## SON (SON DNA and RNA binding protein) in Bos taurus [F1MYN8]

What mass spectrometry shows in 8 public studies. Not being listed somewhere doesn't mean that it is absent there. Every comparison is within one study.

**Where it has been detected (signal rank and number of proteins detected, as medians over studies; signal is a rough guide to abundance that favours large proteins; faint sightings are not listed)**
- blastocyst | #660 of 2000 (1 study)
- MDBK cells | #900 of 3100 (1 study)
- MDBK cells (Bos taurus with Caprine alphaherpesvirus 1) | #940 of 3100 (1 study)
- testis | #1400 of 4400 (1 study)
- myoblasts | #1600 of 4800 (1 study)
- arcuate nucleus | #1700 of 4300 (1 study)
- anterior pituitary | #1800 of 3800 (1 study)
- rumen epithelium | #2000 of 3000 (1 study)

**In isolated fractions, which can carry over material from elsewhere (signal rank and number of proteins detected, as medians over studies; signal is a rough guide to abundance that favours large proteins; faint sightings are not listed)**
- endometrium, decellularized extracellular matrix | #340 of 1900 (1 study)
- oviduct, decellularized extracellular matrix | #560 of 2500 (1 study)
- ovarian cortex, decellularized extracellular matrix | #520 of 1900 (1 study)

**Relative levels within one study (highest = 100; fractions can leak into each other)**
- endometrium decellularized extracellular matrix 100, ovarian cortex decellularized extracellular matrix 64, oviduct decellularized extracellular matrix 63, ovarian medulla decellularized extracellular matrix 36

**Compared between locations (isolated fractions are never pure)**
- ovarian cortex vs ovarian medulla, in Bos taurus decellularized extracellular matrix: 1.8x higher (n=10)